## Homo sapiens BLOC1S3 (Biogenesis of lysosome-related organelles complex 1 subunit 3)

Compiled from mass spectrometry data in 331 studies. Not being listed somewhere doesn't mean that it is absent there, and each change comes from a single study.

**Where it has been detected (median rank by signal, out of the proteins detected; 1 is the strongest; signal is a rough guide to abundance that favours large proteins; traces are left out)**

- skin fibroblasts: #2100 of 7300 (2 studies, 1500 to 2700)
- Ramos cells: #2000 of 6700 (2 studies, 460 to 3600)
- mobilized peripheral blood CD34+ cells: #2400 of 8300 (1 study)
- motor cortex: #1500 of 3000 (1 study)
- leukemic stem/progenitor cells: #2400 of 7800 (1 study)
- pancreas: #2200 of 6200 (3 studies, 1500 to 2300)
- melanoma tumor: #1500 of 2700 (1 study)
- aortic smooth muscle cells: #2000 of 5300 (1 study)
- microglia: #2500 of 7200 (1 study)
- colon organoids: #2600 of 7500 (1 study)
- vertebra bone marrow: #2200 of 5400 (1 study)
- spleen: #1700 of 3200 (1 study)
- monocytes: #2000 of 3900 (1 study)
- kidney tubules: #2300 of 5000 (1 study)
- PNT1A cells: #2400 of 5300 (1 study)
- naive T cells: #2400 of 5400 (1 study)
- pancreatic neuroendocrine neoplasm: #2800 of 7000 (1 study)
- MDA-MB-415 cells: #2100 of 4000 (1 study)
- liver endothelial cells: #3100 of 8400 (1 study)
- Caco-2 cells: #2800 of 6800 (3 studies, 2300 to 5100)
- articular chondrocytes: #2900 of 7200 (1 study)
- lentoid bodies: #3200 of 8700 (1 study)
- TEX cells: #2900 of 6800 (1 study)
- VL-17A cells: #2700 of 6100 (1 study)
- kidney endothelial cells: #3200 of 8500 (1 study)
- MFM223 and MDA-MB-231 cells: #2900 of 6900 (1 study)
- breast tumor: #2700 of 5800 (2 studies, 2300 to 3100)
- aortic endothelial cells: #3300 of 8600 (1 study)
- SK-OV-3 cells: #1900 of 2900 (2 studies, 670 to 3200)
- MD55A3 cells: #3200 of 7700 (1 study)
- blood outgrowth endothelial cells: #3300 of 8300 (1 study)
- lymphoma cell lines: #3500 of 9100 (1 study)
- brain endothelial cells: #3400 of 8500 (1 study)
- ABC-1 cells: #2100 of 3300 (1 study)
- SUM159PT cells: #2800 of 5800 (2 studies, 2000 to 3700)
- lung endothelial cells: #3400 of 8500 (1 study)
- stem cell-derived islets: #2500 of 4700 (1 study)
- adipose tissue mast cells: #2000 of 3000 (1 study)
- patient-derived tumoroids: #3100 of 6600 (1 study)
- colon goblet cells: #3100 of 6800 (1 study)
- monocyte-derived macrophages: #2800 of 5700 (4 studies, 2600 to 3500)
- OPM-2 cells: #3400 of 8100 (1 study)
- THP-1 cells: #2900 of 6100 (2 studies, 2400 to 3500)
- transplanted colon organoids: #3100 of 6700 (1 study)
- cardiac endothelial cells: #3500 of 8400 (1 study)
- pelvis bone marrow: #2800 of 5500 (1 study)
- SW620 cells: #3300 of 7300 (2 studies, 3100 to 3500)
- skin-derived mast cells: #2400 of 4100 (1 study)
- chronic lymphocytic leukemia cells: #2500 of 4000 (2 studies, 2100 to 2800)
- endothelial colony forming cells: #3500 of 8300 (1 study)
- cartilage chondrocytes: #2200 of 3100 (1 study)
- BT-474 cells: #3500 of 8000 (2 studies, 2400 to 4500)
- 22Rv1 cells: #3000 of 6000 (2 studies, 2400 to 3600)
- H460 cells: #3200 of 6500 (1 study)
- prostate cancer cells: #3900 of 9600 (1 study)
- ovarian tumor: #3600 of 8100 (2 studies, 3400 to 3800)
- melanoma: #3500 of 7300 (3 studies, 2100 to 5000)
- exocrine pancreas: #3100 of 5800 (2 studies, 2900 to 3300)
- K562 cells: #3400 of 7000 (14 studies, middle half 3000 to 3800)
- PANC-1 cells: #3700 of 8200 (2 studies, 3300 to 4100)
- kidney: #3300 of 6400 (1 study)
- Panc 10.05 cells: #3000 of 5500 (1 study)
- H1299 cells: #3500 of 7300 (3 studies, 2500 to 4700)
- SK-MEL-28 cells: #4300 of 11000 (1 study)
- U2OS cells: #3700 of 8100 (4 studies, 2800 to 5400)
- HUVEC: #3900 of 8900 (2 studies, 3200 to 4500)
- skull bone marrow: #2700 of 4300 (1 study)
- pancreatic islets: #3500 of 6900 (1 study)
- OCI-AML2 cells: #2800 of 4400 (1 study)
- MM.1S cells: #3400 of 6900 (4 studies, 2500 to 5300)
- PC-3 cells: #3600 of 7500 (5 studies, 2300 to 4800)
- JeKo-1 cells: #3100 of 5500 (1 study)
- DAOY cells: #3500 of 7000 (1 study)
- NCI-H929 cells: #3900 of 8500 (1 study)
- cerebral organoids: #3500 of 6900 (2 studies, 3300 to 3700)
- liver sinusoidal endothelial cells: #3500 of 6800 (1 study)
- AML cells: #3100 of 5400 (2 studies, 2600 to 3600)
- choroid plexus organoids: #3400 of 6300 (1 study)
- iPSC-derived midbrain dopaminergic neurons: #3500 of 6800 (2 studies, 2700 to 4300)
- lung tumor: #3500 of 6800 (2 studies, 3400 to 3600)
- EBC-1 cells: #3600 of 7100 (1 study)
- U1 cells (Homo sapiens with Human immunodeficiency virus 1): #3400 of 6400 (1 study)
- MCF-7 cells: #3700 of 7600 (8 studies, middle half 3200 to 4600)
- mammary xenograft tumor (Homo sapiens with Mus musculus): #3900 of 8100 (1 study)
- blood neutrophils: #2700 of 4000 (1 study)
- valve interstitial cells: #3700 of 7600 (1 study)
- HEK293 cells: #3600 of 7200 (21 studies, middle half 3300 to 4400)
- head and neck squamous cell carcinoma tumor: #4200 of 9200 (1 study)
- low-grade serous ovarian carcinoma cell lines: #3200 of 5500 (1 study)
- pericytes (Homo sapiens with Severe acute respiratory syndrome coronavirus 2): #3500 of 6500 (1 study)
- colon: #3300 of 5800 (2 studies, 2100 to 4500)
- THP-1 macrophages: #3300 of 5500 (2 studies, 3000 to 3600)
- HCT116 cells: #3900 of 7800 (9 studies, middle half 3700 to 5300)
- KM12C cells: #3600 of 6800 (1 study)
- A2780 cells: #3800 of 7600 (2 studies, 3300 to 4400)
- hESC-derived organoids: #3800 of 7200 (1 study)
- fibroblasts: #3800 of 7300 (1 study)
- T47D cells: #3400 of 5900 (1 study)
- skin organoid epidermis: #3800 of 7100 (1 study)
- LGG275 astrocytoma cells: #3300 of 5300 (1 study)
- germinal vesicle oocytes: #3500 of 6000 (1 study)
- HT-29 cells: #4300 of 9100 (3 studies, 4300 to 4900)
- iPSC-derived macrophages: #3800 of 7200 (2 studies, 2700 to 5000)
- synovial fibroblasts: #3500 of 6000 (1 study)
- JJN-3 cells: #4200 of 8400 (1 study)
- colorectal tumor: #4500 of 10000 (1 study)
- T-REx-293 cells: #4300 of 8900 (1 study)
- memory T cells: #3400 of 5500 (1 study)
- enteroids: #3600 of 6300 (1 study)
- pericytes (Homo sapiens with Human immunodeficiency virus 1 with Severe acute respiratory syndrome coronavirus 2): #3700 of 6500 (1 study)
- fibroblasts (Homo sapiens with Murine respirovirus): #3900 of 7300 (1 study)
- medulloblastoma: #4200 of 8200 (1 study)
- brain microvascular endothelial cells: #3400 of 5300 (1 study)
- peripheral blood leukemia cells: #3400 of 5500 (1 study)
- cancer cell lines: #3900 of 6900 (2 studies, 3400 to 4400)
- cancer-associated fibroblasts: #3800 of 6700 (2 studies, 3600 to 4000)
- peripheral blood mononuclear cells: #3700 of 6300 (3 studies, 1300 to 4100)
- intestinal organoid monolayers (Homo sapiens with microbial community): #3700 of 6300 (1 study)
- CD4+CCR6+ T cells: #3300 of 5000 (1 study)
- medulloblastoma tumor: #4200 of 8300 (1 study)
- lung: #4400 of 8800 (3 studies, 4000 to 4400)
- cultured cancer cells: #4300 of 8300 (1 study)
- hepatic stellate cells: #3800 of 6400 (1 study)
- peripheral blood AML blasts: #3500 of 5500 (1 study)
- SW480 cells: #4300 of 8200 (4 studies, 3000 to 4800)
- vertebra: #3600 of 5700 (1 study)
- mesenchymal stem cells: #4000 of 6900 (2 studies, 3900 to 4000)
- HMy2.C1R cells: #4200 of 7700 (1 study)
- CD34+ hematopoietic stem/progenitor cells: #4000 of 7000 (1 study)
- 1321N1 cells: #5000 of 11000 (1 study)
- dermal fibroblasts: #3500 of 5300 (4 studies, 1400 to 4200)
- HepG2 cells: #4200 of 7600 (8 studies, middle half 2800 to 5100)
- pancreatic tumor: #4400 of 8200 (2 studies, 4200 to 4500)
- bone marrow mesenchymal stromal cells: #3700 of 5800 (1 study)
- A549 cells (Homo sapiens with Influenza A virus): #4500 of 8600 (3 studies, 3500 to 5300)
- U937 cells: #4000 of 6800 (2 studies, 3500 to 4500)
- Huh7 cells (Homo sapiens with SARS coronavirus): #3900 of 6500 (1 study)
- A375 cells: #4000 of 6800 (3 studies, 3300 to 4100)
- NCI-H2030 cells: #3700 of 5600 (2 studies, 3400 to 4000)
- LP-1 cells: #4400 of 8100 (1 study)
- HEK293T cells: #4100 of 7100 (15 studies, middle half 3600 to 4300)
- metastatic pancreatic ductal adenocarcinoma tumor: #4100 of 7000 (1 study)
- iPSC-derived midbrain progenitor cells: #4000 of 6700 (1 study)
- LS180 cells: #5200 of 11000 (1 study)
- pancreatic cancer cells: #4200 of 7000 (2 studies, 3900 to 4400)
- RKO cells: #4200 of 7300 (2 studies, 3600 to 4900)
- exocrine pancreas parenchyma: #3800 of 5900 (1 study)
- skin: #3600 of 5200 (1 study)
- AMO-1 cells: #3600 of 5300 (1 study)
- hTERT RPE-1 cells: #4400 of 7800 (2 studies, 4000 to 4900)
- A-498 cells: #4400 of 7400 (1 study)
- pericytes: #4100 of 6500 (1 study)
- H441 cells: #4500 of 7700 (2 studies, 4400 to 4600)
- 2-cell embryo: #4000 of 6100 (1 study)
- kidney tubulointerstitium: #4200 of 6800 (1 study)
- pelvis: #3800 of 5400 (1 study)
- MDA-MB-468 cells: #5300 of 11000 (1 study)
- HFFF-TERT fibroblasts (Homo sapiens with Human betaherpesvirus 5): #4500 of 7800 (1 study)
- granulosa cells: #3900 of 5700 (1 study)
- QBI-293 cells: #4300 of 7000 (1 study)
- MV4-11 cells: #4300 of 7000 (4 studies, 3800 to 5600)
- SW1463 cells: #4800 of 8600 (1 study)
- kidney cortex: #4000 of 6200 (1 study)
- LPS141 cells: #4200 of 6600 (1 study)
- MDA-MB-231 cells: #4400 of 7100 (8 studies, middle half 3700 to 4900)
- HAP1 cells: #4800 of 8600 (3 studies, 980 to 5700)
- cultured adipocytes: #4000 of 6000 (1 study)
- midbrain organoids: #4100 of 6300 (1 study)
- Huh7 cells: #4900 of 9000 (4 studies, 3700 to 5300)
- glioblastoma cells: #4400 of 7200 (3 studies, 3200 to 6400)
- Caco-2 cells (Homo sapiens with Severe acute respiratory syndrome coronavirus 2): #4100 of 6100 (2 studies, 3200 to 5000)
- iPSC-derived retinal pigment epithelium: #4500 of 7600 (1 study)
- EA.hy926 cells: #4600 of 7900 (2 studies, 4600 to 4700)
- LNCaP AI cells: #4300 of 6700 (1 study)
- Jurkat cells: #4500 of 7200 (4 studies, 2100 to 5300)
- Huh7 cells (Homo sapiens with MERS coronavirus): #4400 of 6900 (1 study)
- synovial membrane: #4400 of 7000 (1 study)
- U-87 MG cells: #4700 of 7900 (2 studies, 4300 to 5100)
- T24 cells: #4700 of 7700 (2 studies, 3900 to 5400)
- A549 cells: #4600 of 7500 (10 studies, middle half 3900 to 4800)
- liver: #4300 of 6500 (2 studies, 4000 to 4600)
- kidney tubular epithelial cells: #5100 of 9200 (1 study)
- SEM cells: #4800 of 8100 (1 study)
- iPSC-derived astrocytes (Homo sapiens with JC polyomavirus): #4700 of 7600 (1 study)
- GP2d cells: #4300 of 6200 (1 study)
- embryonic stem cells: #5000 of 8400 (2 studies, 3800 to 6200)
- HEK293 Flp-In cells: #5100 of 8400 (1 study)
- MCF10A cells: #4800 of 7400 (3 studies, 4500 to 4900)
- DLD-1 cells: #5400 of 9300 (2 studies, 5200 to 5600)
- SK-N-BE(2) cells: #4900 of 7600 (1 study)
- SH-SY5Y cells: #5400 of 9400 (5 studies, 3600 to 6400)
- T-ALL cells: #4800 of 7500 (1 study)
- HFFF2 cells: #4600 of 6700 (1 study)
- breast: #4800 of 7300 (1 study)
- liver metastasis: #4800 of 7000 (1 study)
- Merkel cell carcinoma xenograft tumor (Homo sapiens with Mus musculus): #6000 of 11000 (1 study)
- 293T cells: #5100 of 7600 (1 study)
- Ewing sarcoma cells: #5000 of 7300 (1 study)
- MIA PaCa-2 cells: #5200 of 7800 (2 studies, 4700 to 5700)
- 293T cells (Homo sapiens with Severe acute respiratory syndrome coronavirus 2): #5200 of 7600 (1 study)
- HaCaT cells: #5700 of 9000 (2 studies, 5000 to 6300)
- Flp-In 293 cells: #5200 of 7700 (1 study)
- iPSC-derived cardiomyocytes: #6300 of 11000 (1 study)
- induced pluripotent stem cells: #5400 of 7900 (1 study)
- ARPE-19 cells: #5600 of 8300 (1 study)
- BT-20 cells: #5600 of 8100 (1 study)
- A431 cells: #5600 of 8000 (2 studies, 5500 to 5600)
- prefrontal cortex: #5800 of 8500 (1 study)
- embryoid bodies: #6100 of 9000 (1 study)
- SNU-C5 cells (Homo sapiens with Escherichia coli): #6200 of 9100 (1 study)
- foreskin fibroblasts: #6200 of 9000 (1 study)
- HT-1080 cells: #6200 of 8900 (1 study)
- PSN1 cells: #6200 of 8900 (1 study)

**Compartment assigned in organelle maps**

- cytosol, including cytoskeleton: HCC827 cells, NCI-H322 cells, U251 cells
- golgi apparatus (UniProt gives cytoplasm): liver
- cytosol: SGBS preadipocytes

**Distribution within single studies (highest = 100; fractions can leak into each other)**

- haematopoietic and lymphoid cancer cell lines 100, large intestine cancer cell lines 52, stomach cancer cell lines 51, kidney cancer cell lines 47, down to soft tissue cancer cell lines 28
- HCC1419 cells 100, T47D cells 89, MCF7 cells 74, HCC1143 cells 61, down to CAL-51 cells 48
- SK-MEL-1 cells 100, SH-4 cells 49, SK-MEL-3 cells 41, A375 cells 41, down to RPMI-7951 cells 35
- COG-LL-394h cells 100, COG-LL-355h cells 77, TALL-104 cells 70, COG-LL-402h cells 61, down to RPMI-8402 cells 32
- SNU-387 cells 100, Hep3B cells 99, HLE cells 90, PH5CH hepatocytes 84, down to HuH-6 cells 23
- Panc 10.05 cells 100, SW1990 cells 29, PANC-1 cells 16, HPAC cells 16, down to AsPC-1 cells 12
- SNU-387 cells 100, Hep3B cells 100, PH5CH-LTm cells 95, HLE cells 91, down to Huh-6 cells 23
- fractions of MDA-MB-231 cells: large extracellular vesicles 100, small extracellular vesicles 59, blebbisomes 37

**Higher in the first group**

- 22Rv1 prostate cancer cells vs benign RWPE-1 cells, both in MEM — human 22Rv1 prostate cancer cells vs human RWPE-1 benign prostate epithelial cells — 1.5× (n=3)
- vemurafenib (24 h) vs untreated — human A375 melanoma cells — 1.5× (n=3)
- influenza A virus infection (18 h) vs mock — human A549 cells — 1.7× (n=3)
- conversion into adipocyte-like cells vs non-converted fibroblasts — normal human dermal fibroblasts cultured in vitro — 1.8× (n=6)
- Inflachromene (5 days) vs untreated — proliferative early-passage human IMR90 lung fibroblasts — 1.7× (n=3)
- induced hepatocytes vs iPSCs, both control — induced hepatocytes differentiated from human iPSCs in culture vs human induced pluripotent stem cells — 2.2× (n=5)
- day 1 vs day 0 of neuronal differentiation — H9 human embryonic stem cells differentiating into induced neurons by NGN2 induction — 1.4× (n=2)
- day 2 vs day 0 of neuronal differentiation — H9 human embryonic stem cells differentiating into induced neurons by NGN2 induction — 1.5× (n=2)
- day 4 vs day 0 of neuronal differentiation — H9 human embryonic stem cells differentiating into induced neurons by NGN2 induction — 2× (n=2)
- day 6 vs day 0 of neuronal differentiation — H9 human embryonic stem cells differentiating into induced neurons by NGN2 induction — 2.1× (n=2); this study has 3 more such comparisons
- day 17 of differentiation vs day 0 — human induced pluripotent stem cells differentiated into keratinocytes in culture — 5.6× (n=5)
- day 3 of neuronal differentiation vs undifferentiated iPSCs — human KOLF2.1J iPSCs differentiated into neurons in culture — 1.9× (n=5)
- hepatocellular carcinoma tumor vs adjacent non-tumor tissue — liver tissue from patients with hepatocellular carcinoma — 1.8× (n=124)
- long-term estrogen-deprived (LTED) vs parental, both serum-starved and unstimulated — human MCF7 breast cancer cells — 1.5× (n=3)
- formalin-fixed paraffin-embedded vs fresh frozen preservation — WHO grade I meningioma tumour tissue from patients — 2.9× (n=8)
- day 59 duct-like organoids vs day 13 pancreatic progenitors — pancreatic cells differentiated in vitro from human embryonic stem cell line HUES8 — 1.3× (n=3)
- PC3 prostate cancer cells vs benign RWPE-1 cells, both in MEM — human PC3 prostate cancer cells vs human RWPE-1 benign prostate epithelial cells — 1.8× (n=3)
- differentiated vs undifferentiated, wild type — human SH-SY5Y neuroblastoma cells — 1.7× (n=3)
- retinoic acid then retinoic acid plus TPA in 3% FBS for 6 days vs undifferentiated — human SH-SY5Y neuroblastoma cells — 1.6× (n=3)
- temozolomide for 6 days vs untreated — human U251 glioblastoma cells under continuous temozolomide treatment — 1.6× (n=5)

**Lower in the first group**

- EBV infection (2 days) vs uninfected — primary B cells isolated from human peripheral blood and cultured — 1.6× (n=3)
- EBV infection (4 days) vs uninfected — primary B cells isolated from human peripheral blood and cultured — 2.3× (n=3)
- EBV infection (7 days) vs uninfected — primary B cells isolated from human peripheral blood and cultured — 2.3× (n=3)
- EBV infection (14 days) vs uninfected — primary B cells isolated from human peripheral blood and cultured — 2.6× (n=3)
- EBV infection (28 days) vs uninfected — primary B cells isolated from human peripheral blood and cultured — 2.6× (n=3)
- 3D culture vs 2D culture — human C3A hepatocellular carcinoma cells — 1.9× (n=3)
- rosiglitazone vs solvent control — adipocytes differentiated in culture from stromal vascular fraction cells of human subcutaneous adipose tissue — 2.3× (n=7)
- MG132 vs DMSO in cysteine-free medium — human HEK293T cells — 1.5× (n=4)
- narciclasine (24 h) vs DMSO — human HMC3 microglial cells — 1.6× (n=3)
- Torin2 (24 h) vs DMSO — human HMC3 microglial cells — 1.5× (n=3)
- iPSC 201B7 vs parental dermal fibroblasts — human induced pluripotent stem cells 201B7 vs human dermal fibroblasts HDF1388 in culture — 9.4× (n=3)
- day 21 of neuronal differentiation vs undifferentiated iPSCs — human KOLF2.1J iPSCs differentiated into neurons in culture — 1.6× (n=5)
- chronic BRAF-inhibitor resistant vs parental, both DMSO-treated — human K029A melanoma cells — 1.4× (n=3)
- 100 nM CG-428 (2 h) vs DMSO — human KM-12 colorectal cancer cells — 1.8× (n=3)
- 48 h after enzymatic dissociation vs undissociated monolayer — human induced pluripotent stem cell-derived retinal pigment epithelium monolayers — 1.3× (n=3)
- KSFM vs MEM culture medium in RWPE-1 cells — human RWPE-1 benign prostate epithelial cells — 1.6× (n=3)

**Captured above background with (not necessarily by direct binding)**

- CLN3-HA pull-down in complete medium vs control pull-down — anti-HA immunoprecipitates from human ARPE19 cells with doxycycline-inducible CLN3-HA — quantified only in CLN3 basal (n=3)
- CLN3-HA pull-down under starvation vs control pull-down — anti-HA immunoprecipitates from human ARPE19 cells with doxycycline-inducible CLN3-HA — quantified only in CLN3 starved (n=3)
- GlcNAz labeling vs no GlcNAz — GlcNAz click-chemistry pull-downs from human HEK293T cells — 5.5× (n=3)
- APEX2-HspB2 with equimolar HspB3 vs APEX2-NLS control — streptavidin pull-downs of biotinylated proteins from human HEK293T cells — 2.9× (n=2)

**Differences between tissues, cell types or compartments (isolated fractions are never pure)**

- late vs early endosomes, infected without amphotericin B — Homo sapiens A549 cells — 1.5× higher (n=3)
- nucleus vs cytosol, resting cells — Homo sapiens CD4+ T cells — 3.4× lower (n=3)
- membrane/organelle fraction vs cytosol, resting cells — Homo sapiens CD4+ T cells — 1.8× lower (n=3)
- HepG2 cells vs PH5CH hepatocytes — Homo sapiens — 2.2× lower (n=3)

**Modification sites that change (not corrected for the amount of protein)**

- S65 phosphorylation (Q6QNY0): cisplatin for 24 h vs untreated, V5 control cells — human OVCAR5 ovarian cancer cells — 3.1× higher (n=4)
- S65 phosphorylation (Q6QNY0): MRTX1257 (24 h) vs DMSO — human SW837 colorectal cancer cells — 1.3× higher (n=4)
- S89 phosphorylation (Q6QNY0): 10% serum (10 min) vs untreated — human BT-474 cells — 37× higher (n=4)
- S89 phosphorylation (Q6QNY0): 10% serum (10 min) vs untreated — human DLD-1 cells — 16× higher (n=4)
- T63 phosphorylation (Q6QNY0): cisplatin for 24 h vs untreated, V5 control cells — human OVCAR5 ovarian cancer cells — 3.9× higher (n=4)
- T63 phosphorylation (Q6QNY0): cisplatin for 24 h vs untreated, V5-CT45 cells — human OVCAR5 ovarian cancer cells — 5.2× higher (n=4)
- T63 and/or S65 phosphorylation (Q6QNY0): calcium ionophore-derived EVs (30 min) vs PBS — human HMEC-1 microvascular endothelial cells — 1.7× higher (n=3)
- T63 and/or S65 phosphorylation (Q6QNY0): okadaic acid vs untreated — human retinal pigment epithelial cells — 1.4× lower (n=3)
- T63 and/or S65 phosphorylation (Q6QNY0): 2 µM rosiglitazone vs solvent control — differentiated human SGBS adipocytes at day 12 — 2.2× higher (n=4)